== Sus scrofa RPS3A (40S ribosomal protein S3a) ==

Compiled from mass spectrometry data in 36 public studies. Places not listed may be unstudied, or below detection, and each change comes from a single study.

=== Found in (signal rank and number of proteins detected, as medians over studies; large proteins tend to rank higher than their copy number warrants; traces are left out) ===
- IPEC-J2 cells (Sus scrofa with Salmonella enterica)  rank 42 of 2100 (1 study)
- IPEC-J2 cells  rank 50 of 2000 (1 study)
- pancreas  rank 90 of 6500 (2 studies, 59 to 120)
- pancreatic ductal organoids  rank 110 of 8300 (1 study)
- ileum  rank 100 of 3300 (1 study)
- cecum  rank 130 of 3500 (1 study)
- peripheral blood mononuclear cells  rank 120 of 2800 (1 study)
- proximal colon  rank 190 of 3500 (1 study)
- left ventricle  rank 270 of 5000 (1 study)
- duodenum  rank 240 of 3500 (1 study)
- liver  rank 250 of 3700 (2 studies, 140 to 350)
- jejunum  rank 240 of 3500 (1 study)
- granulosa cells  rank 250 of 3700 (2 studies, 130 to 370)
- right ventricle  rank 310 of 5000 (1 study)
- left atrium  rank 320 of 5200 (1 study)
- right atrium  rank 330 of 5200 (1 study)
- breast  rank 210 of 2200 (1 study)
- distal colon  rank 260 of 3200 (1 study)
- stomach pylorus  rank 260 of 3000 (1 study)
- airway leukocytes  rank 250 of 2400 (1 study)
- anterior pituitary cells  rank 520 of 6400 (1 study)
- lung  rank 350 of 2800 (2 studies, 150 to 540)
- small intestine submucosa  rank 240 of 1300 (1 study)
- kidney  rank 420 of 3300 (1 study)
- lung  rank 520 of 4200 (2 studies, 240 to 800)
- endometrium  rank 600 of 5100 (1 study)
- vocal fold  rank 350 of 1600 (1 study)
- longissimus dorsi muscle  rank 650 of 5100 (1 study)
- articular cartilage  rank 230 of 520 (1 study)
- cerebral cortex  rank 750 of 4600 (1 study)
- bladder urothelium  rank 270 of 490 (1 study)
- stomach fundus  rank 620 of 2400 (1 study)
- caudate nucleus  rank 910 of 5100 (1 study)
- pituitary gland  rank 1000 of 6400 (1 study)
- heart left ventricle  rank 650 of 2400 (2 studies, 600 to 700)
- skeletal muscle  rank 580 of 1900 (2 studies, 440 to 710)
- lung upper lobe  rank 730 of 2900 (1 study)
- heart  rank 690 of 2400 (1 study)
- lung lower lobe  rank 920 of 3200 (1 study)
- artery  rank 770 of 2100 (1 study)
- glomerulus  rank 700 of 1400 (1 study)
- oocytes  rank 930 of 1700 (1 study)
- fermented sausage (Sus scrofa with Lactococcus lactis)  rank 1100 of 1900 (1 study)

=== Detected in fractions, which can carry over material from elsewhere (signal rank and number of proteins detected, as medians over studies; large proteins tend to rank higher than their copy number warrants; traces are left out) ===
- liver, microsomes  rank 120 of 1800 (1 study)
- liver, microsomes  rank 120 of 1600 (1 study)
- stomach, extracellular matrix  rank 130 of 560 (1 study)
- small intestine, decellularized extracellular matrix  rank 180 of 730 (1 study)
- small intestine, extracellular matrix  rank 180 of 700 (1 study)
- breast, decellularized extracellular matrix  rank 330 of 1300 (1 study)
- artery, decellularized extracellular matrix  rank 640 of 2400 (1 study)